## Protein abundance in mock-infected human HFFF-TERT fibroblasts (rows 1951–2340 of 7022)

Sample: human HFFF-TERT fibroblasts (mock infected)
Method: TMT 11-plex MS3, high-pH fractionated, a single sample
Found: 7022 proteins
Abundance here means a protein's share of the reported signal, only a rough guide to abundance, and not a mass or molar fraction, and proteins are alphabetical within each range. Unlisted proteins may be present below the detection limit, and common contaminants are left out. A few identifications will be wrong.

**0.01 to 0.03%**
gene name,protein id,protein
AARSD1,Q9BTE6,Alanyl-tRNA editing protein Aarsd1
ABHD12,Q8N2K0,Lysophosphatidylserine lipase ABHD12
ACAT2,Q9BWD1,"Acetyl-CoA acetyltransferase, cytosolic"
ADAMTS1,Q9UHI8,A disintegrin and metalloproteinase with thrombospondin motifs 1
ADGRE5,P48960,Adhesion G protein-coupled receptor E5
ADNP,Q9H2P0,Activity-dependent neuroprotector homeobox protein
AFF4,Q9UHB7,AF4/FMR2 family member 4
AGL,P35573,Glycogen debranching enzyme
AK3,Q9UIJ7,"GTP:AMP phosphotransferase AK3, mitochondrial"
AKAP8,O43823,A-kinase anchor protein 8
AKAP8L,Q9ULX6,A-kinase anchor protein 8-like
ALDH16A1,Q8IZ83,Aldehyde dehydrogenase family 16 member A1
ANAPC7,Q9UJX3,Anaphase-promoting complex subunit 7
ANKRD11,Q6UB99,Ankyrin repeat domain-containing protein 11
ANO10,Q9NW15,Anoctamin-10
ANO6,Q4KMQ2,Anoctamin-6
ARAP1,Q96P48,"Arf-GAP with Rho-GAP domain, ANK repeat and PH domain-containing protein 1"
ARHGAP21,Q5T5U3,Rho GTPase-activating protein 21
ARHGAP29,Q52LW3,Rho GTPase-activating protein 29
ARID4B,Q4LE39,AT-rich interactive domain-containing protein 4B
ARL8B,Q9NVJ2,ADP-ribosylation factor-like protein 8B
ARSB,P15848,Arylsulfatase B
ASMTL,O95671,Probable bifunctional dTTP/UTP pyrophosphatase/methyltransferase protein
ASPSCR1,Q9BZE9,Tether containing UBX domain for GLUT4
ASS1,P00966,Argininosuccinate synthase
ATG16L1,Q676U5,Autophagy-related protein 16-1
ATG7,O95352,Ubiquitin-like modifier-activating enzyme ATG7
ATM,Q13315,Serine-protein kinase ATM
ATOX1,O00244,Copper transport protein ATOX1
ATP1A3,P13637,Sodium/potassium-transporting ATPase subunit alpha-3
ATP1B3,P54709,Sodium/potassium-transporting ATPase subunit beta-3
ATP2C1,P98194,Calcium-transporting ATPase type 2C member 1
BCL2L2,Q92843,Bcl-2-like protein 2
BICD1,Q96G01,Protein bicaudal D homolog 1
BLVRB,P30043,Flavin reductase (NADPH)
BMS1,Q14692,Ribosome biogenesis protein BMS1 homolog
BPGM,P07738,Bisphosphoglycerate mutase
BPNT1,O95861,"3'(2'),5'-bisphosphate nucleotidase 1"
BPNT2,Q9NX62,"Golgi-resident adenosine 3',5'-bisphosphate 3'-phosphatase"
BROX,Q5VW32,BRO1 domain-containing protein BROX
BUD31,P41223,Protein BUD31 homolog
CARHSP1,Q9Y2V2,Calcium-regulated heat-stable protein 1
CASP4,P49662,Caspase-4
CCDC22,O60826,Coiled-coil domain-containing protein 22
CD63,P08962,CD63 antigen
CD81,P60033,CD81 antigen
CD99,P14209,CD99 antigen
CDK13,Q14004,Cyclin-dependent kinase 13
CFDP1,Q9UEE9,Craniofacial development protein 1
CHAMP1,Q96JM3,Chromosome alignment-maintaining phosphoprotein 1
CHMP2B,Q9UQN3,Charged multivesicular body protein 2b
CHMP4A,Q9BY43,Charged multivesicular body protein 4a
CIRBP,Q14011,Cold-inducible RNA-binding protein
CMTR1,Q8N1G2,Cap-specific mRNA (nucleoside-2'-O-)-methyltransferase 1
COG1,Q8WTW3,Conserved oligomeric Golgi complex subunit 1
COG3,Q96JB2,Conserved oligomeric Golgi complex subunit 3
COG4,Q9H9E3,Conserved oligomeric Golgi complex subunit 4
COG6,Q9Y2V7,Conserved oligomeric Golgi complex subunit 6
COPE,O14579,Coatomer subunit epsilon
COPS2,P61201,COP9 signalosome complex subunit 2
COX5B,P10606,"Cytochrome c oxidase subunit 5B, mitochondrial"
CPSF1,Q10570,Cleavage and polyadenylation specificity factor subunit 1
CRNKL1,Q9BZJ0,Crooked neck-like protein 1
CROCC,Q5TZA2,Rootletin
CSNK2A2,P19784,Casein kinase II subunit alpha'
CSTF3,Q12996,Cleavage stimulation factor subunit 3
CTDP1,Q9Y5B0,RNA polymerase II subunit A C-terminal domain phosphatase
CTR9,Q6PD62,RNA polymerase-associated protein CTR9 homolog
CUL5,Q93034,Cullin-5
CWC22,Q9HCG8,Pre-mRNA-splicing factor CWC22 homolog
CYC1,P08574,"Cytochrome c1, heme protein, mitochondrial"
DAB2IP,Q5VWQ8,Disabled homolog 2-interacting protein
DAP3,P51398,Small ribosomal subunit protein mS29
DARS2,Q6PI48,"Aspartate--tRNA ligase, mitochondrial"
DCAF1,Q9Y4B6,DDB1- and CUL4-associated factor 1
DCAF13,Q9NV06,DDB1- and CUL4-associated factor 13
DCTN4,Q9UJW0,Dynactin subunit 4
DDX10,Q13206,Probable ATP-dependent RNA helicase DDX10
DDX27,Q96GQ7,Probable ATP-dependent RNA helicase DDX27
DDX41,Q9UJV9,Probable ATP-dependent RNA helicase DDX41
DECR2,Q9NUI1,"Peroxisomal 2,4-dienoyl-CoA reductase [(3E)-enoyl-CoA-producing]"
DHX36,Q9H2U1,ATP-dependent DNA/RNA helicase DHX36
DIAPH2,O60879,Protein diaphanous homolog 2
DIAPH3,Q9NSV4,Protein diaphanous homolog 3
DLGAP5,Q15398,Disks large-associated protein 5
DNAAF10,Q96MX6,Dynein axonemal assembly factor 10
DNAJC9,Q8WXX5,DnaJ homolog subfamily C member 9
DNM1,Q05193,Dynamin-1
DNPEP,Q9ULA0,Aspartyl aminopeptidase
DOCK9,Q9BZ29,Dedicator of cytokinesis protein 9
DRG1,Q9Y295,Developmentally-regulated GTP-binding protein 1
EEF1E1,O43324,Eukaryotic translation elongation factor 1 epsilon-1
EFHD1,Q9BUP0,EF-hand domain-containing protein D1
EFNB2,P52799,Ephrin-B2
EIF1B,O60739,Eukaryotic translation initiation factor 1b
ELAC2,Q9BQ52,Zinc phosphodiesterase ELAC protein 2
ELOA,Q14241,Elongin-A
EPN1,Q9Y6I3,Epsin-1
ERH,P84090,Enhancer of rudimentary homolog
ETHE1,O95571,"Persulfide dioxygenase ETHE1, mitochondrial"
EXOSC7,Q15024,Exosome complex component RRP42
FABP3,P05413,"Fatty acid-binding protein, heart"
FARSA,Q9Y285,Phenylalanine--tRNA ligase alpha subunit
FCHO2,Q0JRZ9,F-BAR domain only protein 2
FGD4,Q96M96,"FYVE, RhoGEF and PH domain-containing protein 4"
FHOD1,Q9Y613,FH1/FH2 domain-containing protein 1
FRYL,O94915,Protein furry homolog-like
FTO,Q9C0B1,Alpha-ketoglutarate-dependent dioxygenase FTO
GATAD2A,Q86YP4,Transcriptional repressor p66-alpha
GIPC1,O14908,PDZ domain-containing protein GIPC1
GJA1,P17302,Gap junction alpha-1 protein
GLT8D1,Q68CQ7,Glycosyltransferase 8 domain-containing protein 1
GMPPA,Q96IJ6,Mannose-1-phosphate guanylyltransferase regulatory subunit alpha
GNL3,Q9BVP2,Guanine nucleotide-binding protein-like 3
GNPNAT1,Q96EK6,Glucosamine 6-phosphate N-acetyltransferase
GPATCH8,Q9UKJ3,G patch domain-containing protein 8
GPSM1,Q86YR5,G-protein-signaling modulator 1
GRN,P28799,Progranulin
GSTM5,P46439,Glutathione S-transferase Mu 5
GTF2F1,P35269,General transcription factor IIF subunit 1
H1-10,Q92522,Histone H1.10
H6PD,O95479,GDH/6PGL endoplasmic bifunctional protein
HABP4,Q5JVS0,Intracellular hyaluronan-binding protein 4
HDAC1,Q13547,Histone deacetylase 1
HEATR5B,Q9P2D3,HEAT repeat-containing protein 5B
HEBP1,Q9NRV9,Heme-binding protein 1
HEXA,P06865,Beta-hexosaminidase subunit alpha
HLA-B,P01889,"HLA class I histocompatibility antigen, B alpha chain"
HMGCL,P35914,"Hydroxymethylglutaryl-CoA lyase, mitochondrial"
HMOX2,P30519,Heme oxygenase 2
HOMER3,Q9NSC5,Homer protein homolog 3
HSDL2,Q6YN16,Hydroxysteroid dehydrogenase-like protein 2
HSPB8,Q9UJY1,Heat shock protein beta-8
HTRA1,Q92743,Serine protease HTRA1
IDI1,Q13907,Isopentenyl-diphosphate Delta-isomerase 1
IKBKG,Q9Y6K9,NF-kappa-B essential modulator
ILKAP,Q9H0C8,Integrin-linked kinase-associated serine/threonine phosphatase 2C
IRF2BPL,Q9H1B7,Probable E3 ubiquitin-protein ligase IRF2BPL
IRGQ,Q8WZA9,Immunity-related GTPase family Q protein
ITGA2,P17301,Integrin alpha-2
ITPA,Q9BY32,Inosine triphosphate pyrophosphatase
IWS1,Q96ST2,Protein IWS1 homolog
JPT1,Q9UK76,Jupiter microtubule associated homolog 1
KDM1A,O60341,Lysine-specific histone demethylase 1A
KIDINS220,Q9ULH0,Kinase D-interacting substrate of 220 kDa
KIFBP,Q96EK5,KIF-binding protein
KIRREL1,Q96J84,Kin of IRRE-like protein 1
KMT2A,Q03164,Histone-lysine N-methyltransferase 2A
KNOP1,Q1ED39,Lysine-rich nucleolar protein 1
KPNA2,P52292,Importin subunit alpha-1
KRR1,Q13601,KRR1 small subunit processome component homolog
LACTB,P83111,"Serine beta-lactamase-like protein LACTB, mitochondrial"
LARP4B,Q92615,La-related protein 4B
LARP6,Q9BRS8,La-related protein 6
LBR,Q14739,Delta(14)-sterol reductase LBR
LRSAM1,Q6UWE0,E3 ubiquitin-protein ligase LRSAM1
LSG1,Q9H089,Large subunit GTPase 1 homolog
MAGED1,Q9Y5V3,Melanoma-associated antigen D1
MAP2K1,Q02750,Dual specificity mitogen-activated protein kinase kinase 1
MAP3K7,O43318,Mitogen-activated protein kinase kinase kinase 7
MAP7D3,Q8IWC1,MAP7 domain-containing protein 3
MAPK1,P28482,Mitogen-activated protein kinase 1
MCCC1,Q96RQ3,"Methylcrotonoyl-CoA carboxylase subunit alpha, mitochondrial"
MCM3AP,O60318,Germinal-center associated nuclear protein
MDN1,Q9NU22,Midasin
MFGE8,Q08431,Lactadherin
MMP14,P50281,Matrix metalloproteinase-14
MOB1B,Q7L9L4,MOB kinase activator 1B
MOGS,Q13724,Mannosyl-oligosaccharide glucosidase
MORC2,Q9Y6X9,ATPase MORC2
MPI,P34949,Mannose-6-phosphate isomerase
MRPL12,P52815,Large ribosomal subunit protein bL12m
MRPS31,Q92665,Small ribosomal subunit protein mS31
MRTO4,Q9UKD2,mRNA turnover protein 4 homolog
MSH3,P20585,DNA mismatch repair protein Msh3
MTPN,P58546,Myotrophin
NAA35,Q5VZE5,"N-alpha-acetyltransferase 35, NatC auxiliary subunit"
NAA50,Q9GZZ1,N-alpha-acetyltransferase 50
NAGK,Q9UJ70,N-acetyl-D-glucosamine kinase
NAXE,Q8NCW5,NAD(P)H-hydrate epimerase
NCOA5,Q9HCD5,Nuclear receptor coactivator 5
NDRG1,Q92597,Protein NDRG1
NDUFAF2,Q8N183,NADH dehydrogenase [ubiquinone] 1 alpha subcomplex assembly factor 2
NDUFV1,P49821,"NADH dehydrogenase [ubiquinone] flavoprotein 1, mitochondrial"
NECAP2,Q9NVZ3,Adaptin ear-binding coat-associated protein 2
NEDD1,Q8NHV4,Protein NEDD1
NFAT5,O94916,Nuclear factor of activated T-cells 5
NFATC4,Q14934,"Nuclear factor of activated T-cells, cytoplasmic 4"
NFKB2,Q00653,Nuclear factor NF-kappa-B p100 subunit
NHLRC2,Q8NBF2,NHL repeat-containing protein 2
NMT2,O60551,Glycylpeptide N-tetradecanoyltransferase 2
NOC2L,Q9Y3T9,Nucleolar complex protein 2 homolog
NOC3L,Q8WTT2,Nucleolar complex protein 3 homolog
NOL8,Q76FK4,Nucleolar protein 8
NPC1,O15118,NPC intracellular cholesterol transporter 1
NRDC,O43847,Nardilysin
NRP2,O60462,Neuropilin-2
NSD2,O96028,Histone-lysine N-methyltransferase NSD2
NTN4,Q9HB63,Netrin-4
NUB1,Q9Y5A7,NEDD8 ultimate buster 1
NXN,Q6DKJ4,Nucleoredoxin
OAS3,Q9Y6K5,2'-5'-oligoadenylate synthase 3
OS9,Q13438,Protein OS-9
OSBPL11,Q9BXB4,Oxysterol-binding protein-related protein 11
P3H4,Q92791,Endoplasmic reticulum protein SC65
PAK3,O75914,Serine/threonine-protein kinase PAK 3
PANK4,Q9NVE7,4'-phosphopantetheine phosphatase
PARP14,Q460N5,Protein mono-ADP-ribosyltransferase PARP14
PC,P11498,"Pyruvate carboxylase, mitochondrial"
PCMT1,P22061,Protein-L-isoaspartate(D-aspartate) O-methyltransferase
PCOLCE,Q15113,Procollagen C-endopeptidase enhancer 1
PCYT1A,P49585,Choline-phosphate cytidylyltransferase A
PDCD10,Q9BUL8,Programmed cell death protein 10
PDE12,Q6L8Q7,"2',5'-phosphodiesterase 12"
PEX14,O75381,Peroxisomal membrane protein PEX14
PFDN1,O60925,Prefoldin subunit 1
PFDN6,O15212,Prefoldin subunit 6
PFN2,P35080,Profilin-2
PGRMC1,O00264,Membrane-associated progesterone receptor component 1
PGRMC2,O15173,Membrane-associated progesterone receptor component 2
PHF6,Q8IWS0,PHD finger protein 6
PHIP,Q8WWQ0,PH-interacting protein
PIP4K2B,P78356,Phosphatidylinositol 5-phosphate 4-kinase type-2 beta
PKD2,Q13563,Polycystin-2
PMM1,Q92871,Phosphomannomutase 1
PNP,P00491,Purine nucleoside phosphorylase
PPA2,Q9H2U2,"Inorganic pyrophosphatase 2, mitochondrial"
PPIE,Q9UNP9,Peptidyl-prolyl cis-trans isomerase E
PPIH,O43447,Peptidyl-prolyl cis-trans isomerase H
PPIP5K2,O43314,Inositol hexakisphosphate and diphosphoinositol-pentakisphosphate kinase 2
PPP1CB,P62140,Serine/threonine-protein phosphatase PP1-beta catalytic subunit
PPP1R12C,Q9BZL4,Protein phosphatase 1 regulatory subunit 12C
PPP1R9B,Q96SB3,Neurabin-2
PPP2R1B,P30154,Serine/threonine-protein phosphatase 2A 65 kDa regulatory subunit A beta isoform
PQBP1,O60828,Polyglutamine-binding protein 1
PREPL,Q4J6C6,Prolyl endopeptidase-like
PRKAA1,Q13131,5'-AMP-activated protein kinase catalytic subunit alpha-1
PRKAR1B,P31321,cAMP-dependent protein kinase type I-beta regulatory subunit
PRKCD,Q05655,Protein kinase C delta type
PRPSAP2,O60256,Phosphoribosyl pyrophosphate synthase-associated protein 2
PSMB3,P49720,Proteasome subunit beta type-3
PSMD8,P48556,26S proteasome non-ATPase regulatory subunit 8
PSME3,P61289,Proteasome activator complex subunit 3
PTGES2,Q9H7Z7,Prostaglandin E synthase 2
PTGR1,Q14914,Prostaglandin reductase 1
PTGS1,P23219,Prostaglandin G/H synthase 1
PTK2,Q05397,Focal adhesion kinase 1
PTPRK,Q15262,Receptor-type tyrosine-protein phosphatase kappa
PUM3,Q15397,Pumilio homolog 3
QDPR,P09417,Dihydropteridine reductase
QKI,Q96PU8,KH domain-containing RNA-binding protein QKI
QSOX2,Q6ZRP7,Sulfhydryl oxidase 2
RAB10,P61026,Ras-related protein Rab-10
RAB12,Q6IQ22,Ras-related protein Rab-12
RAB22A,Q9UL26,Ras-related protein Rab-22A
RAB23,Q9ULC3,Ras-related protein Rab-23
RAC1,P63000,Ras-related C3 botulinum toxin substrate 1
RAE1,P78406,mRNA export factor RAE1
RALA,P11233,Ras-related protein Ral-A
RB1,P06400,Retinoblastoma-associated protein
RBBP5,Q15291,Retinoblastoma-binding protein 5
RBCK1,Q9BYM8,RanBP-type and C3HC4-type zinc finger-containing protein 1
RBM15,Q96T37,RNA-binding protein 15
RBM4,Q9BWF3,RNA-binding protein 4
RCN3,Q96D15,Reticulocalbin-3
RECK,O95980,Reversion-inducing cysteine-rich protein with Kazal motifs
RELCH,Q9P260,RAB11-binding protein RELCH
REPS1,Q96D71,RalBP1-associated Eps domain-containing protein 1
RIC8A,Q9NPQ8,Chaperone Ric-8A
RIN1,Q13671,Ras and Rab interactor 1
RNF31,Q96EP0,E3 ubiquitin-protein ligase RNF31
RNMT,O43148,mRNA cap guanine-N(7) methyltransferase
RPF2,Q9H7B2,Ribosome production factor 2 homolog
RPL11,P62913,Large ribosomal subunit protein uL5
RPL36,Q9Y3U8,Large ribosomal subunit protein eL36
RPS14,P62263,Small ribosomal subunit protein uS11
RRAS2,P62070,Ras-related protein R-Ras2
RRP1B,Q14684,Ribosomal RNA processing protein 1 homolog B
RTF2,Q9BY42,Replication termination factor 2
S100A4,P26447,Protein S100-A4
SARNP,P82979,SAP domain-containing ribonucleoprotein
SBF1,O95248,Myotubularin-related protein 5
SCAF4,O95104,SR-related and CTD-associated factor 4
SCARB2,Q14108,Lysosome membrane protein 2
SDC2,P34741,Syndecan-2
SDF4,Q9BRK5,45 kDa calcium-binding protein
SEC23B,Q15437,Protein transport protein Sec23B
SEH1L,Q96EE3,Nucleoporin SEH1
SERPINB1,P30740,Leukocyte elastase inhibitor
SERPINE2,P07093,Glia-derived nexin
SF3B6,Q9Y3B4,Splicing factor 3B subunit 6
SGPL1,O95470,Sphingosine-1-phosphate lyase 1
SH3GLB2,Q9NR46,Endophilin-B2
SLC12A2,P55011,Solute carrier family 12 member 2
SLC1A5,Q15758,Neutral amino acid transporter B(0)
SLFN5,Q08AF3,Schlafen family member 5
SLIRP,Q9GZT3,"SRA stem-loop-interacting RNA-binding protein, mitochondrial"
SMAP2,Q8WU79,Stromal membrane-associated protein 2
SMARCE1,Q969G3,SWI/SNF-related matrix-associated actin-dependent regulator of chromatin subfamily E member 1
SMC5,Q8IY18,Structural maintenance of chromosomes protein 5
SMC6,Q96SB8,Structural maintenance of chromosomes protein 6
SMU1,Q2TAY7,WD40 repeat-containing protein SMU1
SNRNP40,Q96DI7,U5 small nuclear ribonucleoprotein 40 kDa protein
SNRPB,P14678,Small nuclear ribonucleoprotein-associated proteins B and B'
SNRPD3,P62318,Small nuclear ribonucleoprotein Sm D3
SNTB1,Q13884,Beta-1-syntrophin
SNX27,Q96L92,Sorting nexin-27
SNX33,Q8WV41,Sorting nexin-33
SOAT1,P35610,Sterol O-acyltransferase 1
SREK1,Q8WXA9,Splicing regulatory glutamine/lysine-rich protein 1
SRGAP1,Q7Z6B7,SLIT-ROBO Rho GTPase-activating protein 1
SRGAP2,O75044,SLIT-ROBO Rho GTPase-activating protein 2
SRSF10,O75494,Serine/arginine-rich splicing factor 10
SRSF11,Q05519,Serine/arginine-rich splicing factor 11
SRSF2,Q01130,Serine/arginine-rich splicing factor 2
SRSF5,Q13243,Serine/arginine-rich splicing factor 5
SRSF7,Q16629,Serine/arginine-rich splicing factor 7
SSH3,Q8TE77,Protein phosphatase Slingshot homolog 3
STAG1,Q8WVM7,Cohesin subunit SA-1
STING1,Q86WV6,Stimulator of interferon genes protein
STK38,Q15208,Serine/threonine-protein kinase 38
STK39,Q9UEW8,STE20/SPS1-related proline-alanine-rich protein kinase
STX4,Q12846,Syntaxin-4
SUN1,O94901,SUN domain-containing protein 1
SYAP1,Q96A49,Synapse-associated protein 1
SYNPO,Q8N3V7,Synaptopodin
TANC1,Q9C0D5,Protein TANC1
TAOK2,Q9UL54,Serine/threonine-protein kinase TAO2
TBC1D15,Q8TC07,TBC1 domain family member 15
TBC1D2,Q9BYX2,TBC1 domain family member 2A
TBL3,Q12788,Transducin beta-like protein 3
TCF20,Q9UGU0,Transcription factor 20
TECR,Q9NZ01,Very-long-chain enoyl-CoA reductase
TEX2,Q8IWB9,Testis-expressed protein 2
THUMPD1,Q9NXG2,THUMP domain-containing protein 1
TIMP3,P35625,Metalloproteinase inhibitor 3
TLE4,Q04727,Transducin-like enhancer protein 4
TM9SF3,Q9HD45,Transmembrane 9 superfamily member 3
TMEM165,Q9HC07,Putative divalent cation/proton antiporter TMEM165
TMTC3,Q6ZXV5,Protein O-mannosyl-transferase TMTC3
TMX2,Q9Y320,Thioredoxin-related transmembrane protein 2
TNIK,Q9UKE5,TRAF2 and NCK-interacting protein kinase
TNPO2,O14787,Transportin-2
TNPO3,Q9Y5L0,Transportin-3
TNS2,Q63HR2,Tensin-2
TP53BP2,Q13625,Apoptosis-stimulating of p53 protein 2
TPX2,Q9ULW0,Targeting protein for Xklp2
TRIP6,Q15654,Thyroid receptor-interacting protein 6
TRPV2,Q9Y5S1,Transient receptor potential cation channel subfamily V member 2
TTC1,Q99614,Tetratricopeptide repeat protein 1
TUBGCP2,Q9BSJ2,Gamma-tubulin complex component 2
TWF2,Q6IBS0,Twinfilin-2
UAP1,Q16222,UDP-N-acetylhexosamine pyrophosphorylase
UAP1L1,Q3KQV9,UDP-N-acetylhexosamine pyrophosphorylase-like protein 1
UBASH3B,Q8TF42,Ubiquitin-associated and SH3 domain-containing protein B
UBE2K,P61086,Ubiquitin-conjugating enzyme E2 K
UBXN1,Q04323,UBX domain-containing protein 1
UFD1,Q92890,Ubiquitin recognition factor in ER-associated degradation protein 1
UGGT2,Q9NYU1,UDP-glucose:glycoprotein glucosyltransferase 2
UROD,P06132,Uroporphyrinogen decarboxylase
USE1,Q9NZ43,Vesicle transport protein USE1
USP24,Q9UPU5,Ubiquitin carboxyl-terminal hydrolase 24
UTP6,Q9NYH9,U3 small nucleolar RNA-associated protein 6 homolog
VPS11,Q9H270,Vacuolar protein sorting-associated protein 11 homolog
VPS16,Q9H269,Vacuolar protein sorting-associated protein 16 homolog
VPS29,Q9UBQ0,Vacuolar protein sorting-associated protein 29
VPS33B,Q9H267,Vacuolar protein sorting-associated protein 33B
VPS35L,Q7Z3J2,VPS35 endosomal protein-sorting factor-like
VPS39,Q96JC1,Vam6/Vps39-like protein
VPS4A,Q9UN37,Vacuolar protein sorting-associated protein 4A
VPS50,Q96JG6,Syndetin
WASH2P,Q6VEQ5,WAS protein family homolog 2
WASHC2C,Q9Y4E1,WASH complex subunit 2C
WDR12,Q9GZL7,Ribosome biogenesis protein WDR12
WDR26,Q9H7D7,WD repeat-containing protein 26
WDR47,O94967,WD repeat-containing protein 47
WDR70,Q9NW82,WD repeat-containing protein 70
YTHDC1,Q96MU7,YTH domain-containing protein 1
ZC2HC1A,Q96GY0,Zinc finger C2HC domain-containing protein 1A
ZC3H11A,O75152,Zinc finger CCCH domain-containing protein 11A
ZC3H7A,Q8IWR0,Zinc finger CCCH domain-containing protein 7A
ZC3H7B,Q9UGR2,Zinc finger CCCH domain-containing protein 7B
ZC3HC1,Q86WB0,Zinc finger C3HC-type protein 1
ZFYVE16,Q7Z3T8,Zinc finger FYVE domain-containing protein 16
ZMYM3,Q14202,Zinc finger MYM-type protein 3
ZMYND11,Q15326,Zinc finger MYND domain-containing protein 11
ZNF207,O43670,BUB3-interacting and GLEBS motif-containing protein ZNF207
ZNF512B,Q96KM6,Zinc finger protein 512B
ZNF598,Q86UK7,E3 ubiquitin-protein ligase ZNF598
ZZEF1,O43149,Zinc finger ZZ-type and EF-hand domain-containing protein 1